## 3,4-Dihydroxybenzaldehyde

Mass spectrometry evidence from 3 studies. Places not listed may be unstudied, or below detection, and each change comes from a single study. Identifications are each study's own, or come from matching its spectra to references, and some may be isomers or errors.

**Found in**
plant tissue (Bletilla striata) — 1 study
urine (Homo sapiens) — 1 study
leaf (Oryza sativa) — 1 study